CRIP2 Cysteine rich protein 2, Canis lupus

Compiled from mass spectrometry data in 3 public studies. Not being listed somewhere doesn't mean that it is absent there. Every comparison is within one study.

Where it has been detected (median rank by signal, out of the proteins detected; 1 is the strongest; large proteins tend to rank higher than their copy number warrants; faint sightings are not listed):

- endothelial colony-forming cells [rank 120 of 7200 (1 study)]

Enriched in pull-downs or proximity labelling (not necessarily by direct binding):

- anti-GFP pull-downs from MDCK-C7 cells expressing tagged human claudins or GFP; claudin 7 pull-down vs GFP alone: 2.1x (n=4)
- streptavidin pull-downs of APEX2 proximity-labelled proteins from MDCK-II cells; Pals1-APEX2-EGFP with H2O2 (0 min) vs no-peroxide control: 61x (n=3)
- streptavidin pull-downs of APEX2 proximity-labelled proteins from MDCK-II cells; Pals1-APEX2-EGFP (0 min) vs NES-APEX2 control: 2.2x (n=4)